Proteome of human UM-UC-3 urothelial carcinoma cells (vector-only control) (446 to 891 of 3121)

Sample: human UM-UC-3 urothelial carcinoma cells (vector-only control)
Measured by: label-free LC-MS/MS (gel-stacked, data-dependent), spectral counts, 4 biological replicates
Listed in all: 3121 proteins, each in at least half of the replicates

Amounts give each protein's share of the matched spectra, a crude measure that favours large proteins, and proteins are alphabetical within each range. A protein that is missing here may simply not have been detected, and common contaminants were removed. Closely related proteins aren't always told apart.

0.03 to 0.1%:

| gene | description |
| --- | --- |
| ABHD10 | Palmitoyl-protein thioesterase ABHD10, mitochondrial |
| ACAA2 | 3-ketoacyl-CoA thiolase, mitochondrial |
| ACADM | Medium-chain specific acyl-CoA dehydrogenase, mitochondrial |
| ACIN1 | Apoptotic chromatin condensation inducer in the nucleus |
| ACO1 | Cytoplasmic aconitate hydratase |
| ACOT7 | Cytosolic acyl coenzyme A thioester hydrolase |
| ACSL3 | Fatty acid CoA ligase Acsl3 |
| ACTA1 | Actin, alpha skeletal muscle |
| ACTR1A | Alpha-centractin |
| ADAR | Double-stranded RNA-specific adenosine deaminase |
| ADSL | Adenylosuccinate lyase |
| ADSS2 | Adenylosuccinate synthetase isozyme 2 |
| AGPS | Alkyldihydroxyacetonephosphate synthase, peroxisomal |
| AIMP2 | Aminoacyl tRNA synthase complex-interacting multifunctional protein 2 |
| AIP | AH receptor-interacting protein |
| AK2 | Adenylate kinase 2, mitochondrial |
| AKR1B1 | Aldo-keto reductase family 1 member B1 |
| ALDH1B1 | Aldehyde dehydrogenase X, mitochondrial |
| AP1G1 | AP-1 complex subunit gamma-1 |
| AP1M1 | AP-1 complex subunit mu-1 |
| AP2M1 | AP-2 complex subunit mu |
| AP3B1 | AP-3 complex subunit beta-1 |
| APEH | Acylamino-acid-releasing enzyme |
| APMAP | Adipocyte plasma membrane-associated protein |
| APOBEC3B | DNA dC->dU-editing enzyme APOBEC-3B |
| APRT | Adenine phosphoribosyltransferase |
| ARAP1 | Arf-GAP with Rho-GAP domain, ANK repeat and PH domain-containing protein 1 |
| ARF1 | ADP-ribosylation factor 1 |
| ARHGDIA | Rho GDP-dissociation inhibitor 1 |
| ARHGEF1 | Rho guanine nucleotide exchange factor 1 |
| ARPC1B | Actin-related protein 2/3 complex subunit 1B |
| ARPC2 | Actin-related protein 2/3 complex subunit 2 |
| ARPC4 | Actin-related protein 2/3 complex subunit 4 |
| ATAD3A | ATPase family AAA domain-containing protein 3A |
| ATL3 | Atlastin-3 |
| ATP5F1C | ATP synthase F(1) complex subunit gamma, mitochondrial |
| ATP5MG | ATP synthase F(0) complex subunit g, mitochondrial |
| ATP5PB | ATP synthase peripheral stalk subunit b, mitochondrial |
| ATP5PO | ATP synthase peripheral stalk subunit OSCP, mitochondrial |
| ATP6V1B2 | V-type proton ATPase subunit B, brain isoform |
| ATXN10 | Ataxin-10 |
| ATXN2L | Ataxin-2-like protein |
| BAG2 | BAG family molecular chaperone regulator 2 |
| BCCIP | BRCA2 and CDKN1A-interacting protein |
| BCHE | Cholinesterase |
| BCLAF1 | Bcl-2-associated transcription factor 1 |
| BLVRA | Biliverdin reductase A |
| BYSL | Bystin |
| C1QBP | Complement component 1 Q subcomponent-binding protein, mitochondrial |
| CACYBP | Calcyclin-binding protein |
| CAPG | Macrophage-capping protein |
| CAPN1 | Calpain-1 catalytic subunit |
| CAPNS1 | Calpain small subunit 1 |
| CAPRIN1 | Caprin-1 |
| CAPZA1 | F-actin-capping protein subunit alpha-1 |
| CAV1 | Caveolin-1 |
| CBR1 | Carbonyl reductase [NADPH] 1 |
| CD109 | CD109 antigen |
| CDC42 | Cell division control protein 42 homolog |
| CDC5L | Cell division cycle 5-like protein |
| CDCP1 | CUB domain-containing protein 1 |
| CDK1 | Cyclin-dependent kinase 1 |
| CFL2 | Cofilin-2 |
| CHD4 | Chromodomain-helicase-DNA-binding protein 4 |
| CIAPIN1 | Anamorsin |
| CIP2A | Protein CIP2A |
| CLIC4 | Chloride intracellular channel protein 4 |
| CNBP | CCHC-type zinc finger nucleic acid binding protein |
| COLGALT1 | Procollagen galactosyltransferase 1 |
| COMT | Catechol O-methyltransferase |
| COPS4 | COP9 signalosome complex subunit 4 |
| CPNE3 | Copine-3 |
| CPSF1 | Cleavage and polyadenylation specificity factor subunit 1 |
| CRK | Adapter molecule crk |
| CS | Citrate synthase, mitochondrial |
| CSNK2A1 | Casein kinase II subunit alpha |
| CTNNA1 | Catenin alpha-1 |
| CTPS1 | CTP synthase 1 |
| CTSB | Cathepsin B |
| CUL1 | Cullin-1 |
| CUL3 | Cullin-3 |
| CUL4B | Cullin-4B |
| CYC1 | Cytochrome c1, heme protein, mitochondrial |
| CYFIP1 | Cytoplasmic FMR1-interacting protein 1 |
| CYP51A1 | Lanosterol 14-alpha demethylase |
| DARS2 | Aspartate--tRNA ligase, mitochondrial |
| DBN1 | Drebrin |
| DCPS | m7GpppX diphosphatase |
| DCTN2 | Dynactin subunit 2 |
| DDRGK1 | DDRGK domain-containing protein 1 |
| DDX18 | ATP-dependent RNA helicase DDX18 |
| DDX19A | ATP-dependent RNA helicase DDX19A |
| DDX23 | Probable ATP-dependent RNA helicase DDX23 |
| DDX27 | Probable ATP-dependent RNA helicase DDX27 |
| DHX30 | ATP-dependent RNA helicase DHX30 |
| DHX36 | ATP-dependent DNA/RNA helicase DHX36 |
| DIAPH1 | Protein diaphanous homolog 1 |
| DIS3 | Exosome complex exonuclease RRP44 |
| DLD | Dihydrolipoyl dehydrogenase, mitochondrial |
| DLST | Dihydrolipoyllysine-residue succinyltransferase component of 2-oxoglutarate dehydrogenase complex, mitochondrial |
| DNAAF5 | Dynein axonemal assembly factor 5 |
| DNAJB1 | DnaJ homolog subfamily B member 1 |
| DNAJC9 | DnaJ homolog subfamily C member 9 |
| DOCK7 | Dedicator of cytokinesis protein 7 |
| DPYD | Dihydropyrimidine dehydrogenase [NADP(+)] |
| DRG1 | Developmentally-regulated GTP-binding protein 1 |
| DUT | Deoxyuridine 5'-triphosphate nucleotidohydrolase, mitochondrial |
| DYNC1I2 | Cytoplasmic dynein 1 intermediate chain 2 |
| DYNC1LI1 | Cytoplasmic dynein 1 light intermediate chain 1 |
| ECHS1 | Enoyl-CoA hydratase, mitochondrial |
| ECPAS | Proteasome adapter and scaffold protein ECM29 |
| EDC4 | Enhancer of mRNA-decapping protein 4 |
| EEA1 | Early endosome antigen 1 |
| EEF1D | Elongation factor 1-delta |
| EHD1 | EH domain-containing protein 1 |
| EIF3F | Eukaryotic translation initiation factor 3 subunit F |
| EIF3G | Eukaryotic translation initiation factor 3 subunit G |
| EIF3H | Eukaryotic translation initiation factor 3 subunit H |
| EIF3J | Eukaryotic translation initiation factor 3 subunit J |
| EIF4B | Eukaryotic translation initiation factor 4B |
| EIF5B | Eukaryotic translation initiation factor 5B |
| EIF6 | Eukaryotic translation initiation factor 6 |
| ELAVL1 | ELAV-like protein 1 |
| EMC1 | ER membrane protein complex subunit 1 |
| EML4 | Echinoderm microtubule-associated protein-like 4 |
| EPHA2 | Ephrin type-A receptor 2 |
| ERO1A | ERO1-like protein alpha |
| ERP29 | Endoplasmic reticulum resident protein 29 |
| ESD | S-formylglutathione hydrolase |
| ETFB | Electron transfer flavoprotein subunit beta |
| EXOSC4 | Exosome complex component RRP41 |
| FABP5 | Fatty acid-binding protein 5 |
| FAF1 | FAS-associated factor 1 |
| FAF2 | FAS-associated factor 2 |
| FARSB | Phenylalanine--tRNA ligase beta subunit |
| FDFT1 | Squalene synthase |
| FH | Fumarate hydratase, mitochondrial |
| FHL2 | Four and a half LIM domains protein 2 |
| FKBP10 | Peptidyl-prolyl cis-trans isomerase FKBP10 |
| FLII | Protein flightless-1 homolog |
| FNTA | Protein farnesyltransferase/geranylgeranyltransferase type-1 subunit alpha |
| FRYL | Protein furry homolog-like |
| GBF1 | Golgi-specific brefeldin A-resistance guanine nucleotide exchange factor 1 |
| GEMIN4 | Gem-associated protein 4 |
| GET3 | ATPase GET3 |
| GFM1 | Elongation factor G, mitochondrial |
| GLS | Glutaminase kidney isoform, mitochondrial |
| GNAI3 | Guanine nucleotide-binding protein G(i) subunit alpha-3 |
| GNAS | Guanine nucleotide-binding protein G(s) subunit alpha isoforms short |
| GNB2 | Guanine nucleotide-binding protein G(I)/G(S)/G(T) subunit beta-2 |
| GNL3 | Guanine nucleotide-binding protein-like 3 |
| GPD2 | Glycerol-3-phosphate dehydrogenase, mitochondrial |
| GRWD1 | Glutamate-rich WD repeat-containing protein 1 |
| GSPT1 | Eukaryotic peptide chain release factor GTP-binding subunit ERF3A |
| GSS | Glutathione synthetase |
| GSTM3 | Glutathione S-transferase Mu 3 |
| GSTO1 | Glutathione S-transferase omega-1 |
| H3C1 | Histone H3.1 |
| HADHB | Trifunctional enzyme subunit beta, mitochondrial |
| HAT1 | Histone acetyltransferase type B catalytic subunit |
| HERC4 | Probable E3 ubiquitin-protein ligase HERC4 |
| HK2 | Hexokinase-2 |
| HMGB1 | High mobility group protein B1 |
| HMGCS1 | Hydroxymethylglutaryl-CoA synthase, cytoplasmic |
| HNRNPA0 | Heterogeneous nuclear ribonucleoprotein A0 |
| HNRNPAB | Heterogeneous nuclear ribonucleoprotein A/B |
| HNRNPF | Heterogeneous nuclear ribonucleoprotein F |
| HNRNPUL2 | Heterogeneous nuclear ribonucleoprotein U-like protein 2 |
| HSD17B10 | 3-hydroxyacyl-CoA dehydrogenase type-2 |
| HSPA4L | Heat shock 70 kDa protein 4L |
| IDH1 | Isocitrate dehydrogenase [NADP] cytoplasmic |
| ILVBL | 2-hydroxyacyl-CoA lyase 2 |
| IPO9 | Importin-9 |
| ITGA2 | Integrin alpha-2 |
| ITGA3 | Integrin alpha-3 |
| ITGA6 | Integrin alpha-6 |
| ITPA | Inosine triphosphate pyrophosphatase |
| KDM1A | Lysine-specific histone demethylase 1A |
| KDM3B | Lysine-specific demethylase 3B |
| KPNA3 | Importin subunit alpha-4 |
| KPNA6 | Importin subunit alpha-7 |
| KRT18 | Keratin, type I cytoskeletal 18 |
| KRT8 | Keratin, type II cytoskeletal 8 |
| LANCL1 | Glutathione S-transferase LANCL1 |
| LAP3 | Cytosol aminopeptidase |
| LGALS1 | Galectin-1 |
| LIG1 | DNA ligase 1 |
| LONP1 | Lon protease homolog, mitochondrial |
| LRRC40 | Leucine-rich repeat-containing protein 40 |
| LRRC47 | Leucine-rich repeat-containing protein 47 |
| LRRC59 | Leucine-rich repeat-containing protein 59 |
| LSS | Lanosterol synthase |
| LTA4H | Leukotriene A-4 hydrolase |
| MACROH2A1 | Core histone macro-H2A.1 |
| MAP1S | Microtubule-associated protein 1S |
| MAPK1 | Mitogen-activated protein kinase 1 |
| MAT2B | Methionine adenosyltransferase 2 subunit beta |
| MAVS | Mitochondrial antiviral-signaling protein |
| MCMBP | Mini-chromosome maintenance complex-binding protein |
| MDC1 | Mediator of DNA damage checkpoint protein 1 |
| MDN1 | Midasin |
| ME2 | NAD-dependent malic enzyme, mitochondrial |
| MRE11 | Double-strand break repair protein MRE11 |
| MRPL15 | Large ribosomal subunit protein uL15m |
| MRPL38 | Large ribosomal subunit protein mL38 |
| MRPS22 | Small ribosomal subunit protein mS22 |
| MRPS27 | Small ribosomal subunit protein mS27 |
| MSH2 | DNA mismatch repair protein Msh2 |
| MSH6 | DNA mismatch repair protein Msh6 |
| MTA2 | Metastasis-associated protein MTA2 |
| MTCH2 | Mitochondrial carrier homolog 2 |
| MYL12A | Myosin regulatory light chain 12A |
| NAA10 | N-alpha-acetyltransferase 10 |
| NAA15 | N-alpha-acetyltransferase 15, NatA auxiliary subunit |
| NAE1 | NEDD8-activating enzyme E1 regulatory subunit |
| NAMPT | Nicotinamide phosphoribosyltransferase |
| NASP | Nuclear autoantigenic sperm protein |
| NCAPG | Condensin complex subunit 3 |
| NCBP1 | Nuclear cap-binding protein subunit 1 |
| NCEH1 | Neutral cholesterol ester hydrolase 1 |
| NCLN | BOS complex subunit NCLN |
| NDUFS1 | NADH-ubiquinone oxidoreductase 75 kDa subunit, mitochondrial |
| NDUFS3 | NADH dehydrogenase [ubiquinone] iron-sulfur protein 3, mitochondrial |
| NEDD4 | E3 ubiquitin-protein ligase NEDD4 |
| NIBAN2 | Protein Niban 2 |
| NIT2 | Omega-amidase NIT2 |
| NMD3 | 60S ribosomal export protein NMD3 |
| NME2 | Nucleoside diphosphate kinase B |
| NMT1 | Glycylpeptide N-tetradecanoyltransferase 1 |
| NONO | Non-POU domain-containing octamer-binding protein |
| NOP56 | Nucleolar protein 56 |
| NOP58 | Nucleolar protein 58 |
| NQO1 | NAD(P)H dehydrogenase [quinone] 1 |
| NSDHL | Sterol-4-alpha-carboxylate 3-dehydrogenase, decarboxylating |
| NSF | Vesicle-fusing ATPase |
| NUDC | Nuclear migration protein nudC |
| NUDT5 | ADP-sugar pyrophosphatase |
| NUP133 | Nuclear pore complex protein Nup133 |
| NUP153 | Nuclear pore complex protein Nup153 |
| NUP160 | Nuclear pore complex protein Nup160 |
| NUP188 | Nucleoporin NUP188 |
| NUP93 | Nuclear pore complex protein Nup93 |
| NUP98 | Nuclear pore complex protein Nup98-Nup96 |
| OGDH | 2-oxoglutarate dehydrogenase complex component E1 |
| OGT | UDP-N-acetylglucosamine--peptide N-acetylglucosaminyltransferase 110 kDa subunit |
| OLA1 | Obg-like ATPase 1 |
| OPA1 | Dynamin-like GTPase OPA1, mitochondrial |
| OTUB1 | Ubiquitin thioesterase OTUB1 |
| P4HA1 | Prolyl 4-hydroxylase subunit alpha-1 |
| PABPC4 | Polyadenylate-binding protein 4 |
| PAFAH1B1 | Platelet-activating factor acetylhydrolase IB subunit beta |
| PAFAH1B2 | Platelet-activating factor acetylhydrolase IB subunit alpha2 |
| PC | Pyruvate carboxylase, mitochondrial |
| PCBP2 | Poly(rC)-binding protein 2 |
| PDHA1 | Pyruvate dehydrogenase E1 component subunit alpha, somatic form, mitochondrial |
| PDHB | Pyruvate dehydrogenase E1 component subunit beta, mitochondrial |
| PDLIM1 | PDZ and LIM domain protein 1 |
| PDS5A | Sister chromatid cohesion protein PDS5 homolog A |
| PEBP1 | Phosphatidylethanolamine-binding protein 1 |
| PELP1 | Proline-, glutamic acid- and leucine-rich protein 1 |
| PEPD | Xaa-Pro dipeptidase |
| PFKM | ATP-dependent 6-phosphofructokinase, muscle type |
| PFN2 | Profilin-2 |
| PGD | 6-phosphogluconate dehydrogenase, decarboxylating |
| PGLS | 6-phosphogluconolactonase |
| PLOD1 | Procollagen-lysine,2-oxoglutarate 5-dioxygenase 1 |
| PLOD3 | Multifunctional procollagen lysine hydroxylase and glycosyltransferase LH3 |
| PMPCA | Mitochondrial-processing peptidase subunit alpha |
| PMPCB | Mitochondrial-processing peptidase subunit beta |
| PNP | Purine nucleoside phosphorylase |
| PNPT1 | Polyribonucleotide nucleotidyltransferase 1, mitochondrial |
| POLD2 | DNA polymerase delta subunit 2 |
| POLR1A | DNA-directed RNA polymerase I subunit RPA1 |
| POLR2B | DNA-directed RNA polymerase II subunit RPB2 |
| POR | NADPH--cytochrome P450 reductase |
| POTEJ | POTE ankyrin domain family member J |
| PPP2CB | Serine/threonine-protein phosphatase 2A catalytic subunit beta isoform |
| PPP2R2A | Serine/threonine-protein phosphatase 2A 55 kDa regulatory subunit B alpha isoform |
| PPP4R1 | Serine/threonine-protein phosphatase 4 regulatory subunit 1 |
| PPP5C | Serine/threonine-protein phosphatase 5 |
| PPP6R3 | Serine/threonine-protein phosphatase 6 regulatory subunit 3 |
| PRDX3 | Thioredoxin-dependent peroxide reductase, mitochondrial |
| PRDX5 | Peroxiredoxin-5, mitochondrial |
| PRKCSH | Glucosidase 2 subunit beta |
| PRMT5 | Protein arginine N-methyltransferase 5 |
| PRPF6 | Pre-mRNA-processing factor 6 |
| PSIP1 | PC4 and SFRS1-interacting protein |
| PSMA1 | Proteasome subunit alpha type-1 |
| PSMA3 | Proteasome subunit alpha type-3 |
| PSMA4 | Proteasome subunit alpha type-4 |
| PSMA5 | Proteasome subunit alpha type-5 |
| PSMA6 | Proteasome subunit alpha type-6 |
| PSMB1 | Proteasome subunit beta type-1 |
| PSMB2 | Proteasome subunit beta type-2 |
| PSMB3 | Proteasome subunit beta type-3 |
| PSMB5 | Proteasome subunit beta type-5 |
| PSMC6 | 26S proteasome regulatory subunit 10B |
| PSMD12 | 26S proteasome non-ATPase regulatory subunit 12 |
| PSMD3 | 26S proteasome non-ATPase regulatory subunit 3 |
| PSMD7 | 26S proteasome non-ATPase regulatory subunit 7 |
| PSMD8 | 26S proteasome non-ATPase regulatory subunit 8 |
| PSME1 | Proteasome activator complex subunit 1 |
| PSME3 | Proteasome activator complex subunit 3 |
| PSMF1 | Proteasome inhibitor PI31 subunit |
| PTCD3 | Small ribosomal subunit protein mS39 |
| PWP2 | Periodic tryptophan protein 2 homolog |
| RAB10 | Ras-related protein Rab-10 |
| RAB11B | Ras-related protein Rab-11B |
| RAB14 | Ras-related protein Rab-14 |
| RAB5C | Ras-related protein Rab-5C |
| RAD50 | DNA repair protein RAD50 |
| RAP1B | Ras-related protein Rap-1b |
| RBBP4 | Histone-binding protein RBBP4 |
| RBM14 | RNA-binding protein 14 |
| RBM25 | RNA-binding protein 25 |
| RBM39 | RNA-binding protein 39 |
| RCC1 | Regulator of chromosome condensation |
| RHOA | Transforming protein RhoA |
| RIF1 | Telomere-associated protein RIF1 |
| RNF213 | E3 ubiquitin-protein ligase RNF213 |
| RPA1 | Replication protein A 70 kDa DNA-binding subunit |
| RPL10A | Large ribosomal subunit protein uL1 |
| RPL15 | Large ribosomal subunit protein eL15 |
| RPL17 | Large ribosomal subunit protein uL22 |
| RPL18 | Large ribosomal subunit protein eL18 |
| RPL23 | Large ribosomal subunit protein uL14 |
| RPL23A | Large ribosomal subunit protein uL23 |
| RPL28 | Large ribosomal subunit protein eL28 |
| RPL3 | Large ribosomal subunit protein uL3 |
| RPL30 | Large ribosomal subunit protein eL30 |
| RPL6 | Large ribosomal subunit protein eL6 |
| RPL7A | Large ribosomal subunit protein eL8 |
| RPL9 | Large ribosomal subunit protein uL6 |
| RPP30 | Ribonuclease P protein subunit p30 |
| RPS10 | Small ribosomal subunit protein eS10 |
| RPS11 | Small ribosomal subunit protein uS17 |
| RPS13 | Small ribosomal subunit protein uS15 |
| RPS14 | Small ribosomal subunit protein uS11 |
| RPS15A | Small ribosomal subunit protein uS8 |
| RPS16 | Small ribosomal subunit protein uS9 |
| RPS17 | Small ribosomal subunit protein eS17 |
| RPS18 | Small ribosomal subunit protein uS13 |
| RPS5 | Small ribosomal subunit protein uS7 |
| RPS8 | Small ribosomal subunit protein eS8 |
| SAFB | Scaffold attachment factor B1 |
| SARS1 | Serine--tRNA ligase, cytoplasmic |
| SCFD1 | Sec1 family domain-containing protein 1 |
| SCRN1 | Secernin-1 |
| SDHA | Succinate dehydrogenase [ubiquinone] flavoprotein subunit, mitochondrial |
| SEC23A | Protein transport protein Sec23A |
| SEC24C | Protein transport protein Sec24C |
| SEC31A | Protein transport protein Sec31A |
| SEPTIN11 | Septin-11 |
| SEPTIN2 | Septin-2 |
| SEPTIN9 | Septin-9 |
| SERBP1 | SERPINE1 mRNA-binding protein 1 |
| SERPINB6 | Serpin B6 |
| SET | Protein SET |
| SF1 | Splicing factor 1 |
| SF3B2 | Splicing factor 3B subunit 2 |
| SFXN1 | Sideroflexin-1 |
| SLC25A11 | Mitochondrial 2-oxoglutarate/malate carrier protein |
| SLC25A12 | Electrogenic aspartate/glutamate antiporter SLC25A12, mitochondrial |
| SLC25A6 | ADP/ATP translocase 3 |
| SLIRP | SRA stem-loop-interacting RNA-binding protein, mitochondrial |
| SMARCA5 | SWI/SNF-related matrix-associated actin-dependent regulator of chromatin subfamily A member 5 |
| SMC4 | Structural maintenance of chromosomes protein 4 |
| SMS | Spermine synthase |
| SNRPA1 | U2 small nuclear ribonucleoprotein A' |
| SNRPB | Small nuclear ribonucleoprotein-associated proteins B and B' |
| SNRPD1 | Small nuclear ribonucleoprotein Sm D1 |
| SNX2 | Sorting nexin-2 |
| SNX5 | Sorting nexin-5 |
| SORL1 | Sortilin-related receptor |
| SPAG9 | C-Jun-amino-terminal kinase-interacting protein 4 |
| SQSTM1 | Sequestosome-1 |
| SRM | Spermidine synthase |
| SRP68 | Signal recognition particle subunit SRP68 |
| SRP72 | Signal recognition particle subunit SRP72 |
| SRPRB | Signal recognition particle receptor subunit beta |
| SRRM2 | Serine/arginine repetitive matrix protein 2 |
| SRRT | Serrate RNA effector molecule homolog |
| SRSF6 | Serine/arginine-rich splicing factor 6 |
| SRSF7 | Serine/arginine-rich splicing factor 7 |
| SRSF9 | Serine/arginine-rich splicing factor 9 |
| SSBP1 | Single-stranded DNA-binding protein, mitochondrial |
| ST13P4 | Putative protein FAM10A4 |
| STAU1 | Double-stranded RNA-binding protein Staufen homolog 1 |
| STK24 | Serine/threonine-protein kinase 24 |
| STMN1 | Stathmin |
| STOML2 | Stomatin-like protein 2, mitochondrial |
| STT3A | Dolichyl-diphosphooligosaccharide--protein glycosyltransferase subunit STT3A |
| SUN2 | SUN domain-containing protein 2 |
| SUPT5H | Transcription elongation factor SPT5 |
| TBCD | Tubulin-specific chaperone D |
| TBL3 | Transducin beta-like protein 3 |
| TCERG1 | Transcription elongation regulator 1 |
| THOC2 | THO complex subunit 2 |
| THOP1 | Thimet oligopeptidase |
| THRAP3 | Thyroid hormone receptor-associated protein 3 |
| TIMM44 | Mitochondrial import inner membrane translocase subunit TIM44 |
| TMED10 | Transmembrane emp24 domain-containing protein 10 |
| TNPO3 | Transportin-3 |
| TOMM34 | Mitochondrial import receptor subunit TOM34 |
| TOMM40 | Mitochondrial import receptor subunit TOM40 homolog |
| TOMM70 | Mitochondrial import receptor subunit TOM70 |
| TP53BP1 | TP53-binding protein 1 |
| TPM3 | Tropomyosin alpha-3 chain |
| TPT1 | Translationally-controlled tumor protein |
| TRIM25 | E3 ubiquitin/ISG15 ligase TRIM25 |
| TRIP12 | E3 ubiquitin-protein ligase TRIP12 |
| TSN | Translin |
| TTLL12 | Tubulin--tyrosine ligase-like protein 12 |
| TWF1 | Twinfilin-1 |
| TWF2 | Twinfilin-2 |
| TXNDC17 | Thioredoxin domain-containing protein 17 |
| TXNL1 | Thioredoxin-like protein 1 |
| U2AF1 | Splicing factor U2AF 35 kDa subunit |
| U2AF2 | Splicing factor U2AF 65 kDa subunit |
| UBA2 | SUMO-activating enzyme subunit 2 |
| UBE2K | Ubiquitin-conjugating enzyme E2 K |
| UBLCP1 | Ubiquitin-like domain-containing CTD phosphatase 1 |
| UBR5 | E3 ubiquitin-protein ligase UBR5 |
| UCHL1 | Ubiquitin carboxyl-terminal hydrolase isozyme L1 |
| UFL1 | E3 UFM1-protein ligase 1 |
| UGDH | UDP-glucose 6-dehydrogenase |
| UMPS | Uridine 5'-monophosphate synthase |
| UQCRFS1 | Cytochrome b-c1 complex subunit Rieske, mitochondrial |
| USP14 | Ubiquitin carboxyl-terminal hydrolase 14 |
| USP15 | Ubiquitin carboxyl-terminal hydrolase 15 |
| USP24 | Ubiquitin carboxyl-terminal hydrolase 24 |
| USP39 | Ubiquitin carboxyl-terminal hydrolase 39 |
| VAPA | Vesicle-associated membrane protein-associated protein A |
| WARS1 | Tryptophan--tRNA ligase, cytoplasmic |
| WDR3 | WD repeat-containing protein 3 |
| WDR75 | WD repeat-containing protein 75 |
| WDR77 | Methylosome protein WDR77 |
| XPNPEP1 | Xaa-Pro aminopeptidase 1 |
| XPO7 | Exportin-7 |
| YBX3 | Y-box-binding protein 3 |
| YLPM1 | YLP motif-containing protein 1 |
| YWHAG | 14-3-3 protein gamma |
| YWHAH | 14-3-3 protein eta |
| ZC3HAV1 | Zinc finger CCCH-type antiviral protein 1 |
| ZW10 | Centromere/kinetochore protein zw10 homolog |
| ZYX | Zyxin |